== Klhl42 Kelch-like protein 42, Rattus norvegicus ==

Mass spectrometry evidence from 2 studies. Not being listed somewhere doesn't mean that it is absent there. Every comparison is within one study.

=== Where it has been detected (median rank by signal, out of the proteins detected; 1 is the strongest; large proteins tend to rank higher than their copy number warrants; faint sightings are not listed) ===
- INS-1E cells	no. 1400 of 10000 (1 study)
- heart	no. 4000 of 6700 (1 study)

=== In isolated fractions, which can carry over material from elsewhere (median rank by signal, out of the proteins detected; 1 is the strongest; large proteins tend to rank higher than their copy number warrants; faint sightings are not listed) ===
- INS-1E cells, cytoplasm	no. 880 of 6800 (1 study)

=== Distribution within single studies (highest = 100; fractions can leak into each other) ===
- fractions of INS-1E cells: cytoplasm 100, whole 44, membranes 7

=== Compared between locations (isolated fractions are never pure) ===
- Rattus norvegicus INS-1E cells | cytoplasm vs total lysate | 1.7x higher (n=3)
- Rattus norvegicus INS-1E cells | membrane fraction vs total lysate | 8x lower (n=3)
- Rattus norvegicus INS-1E cells | nucleus vs total lysate | quantified only in total (n=3)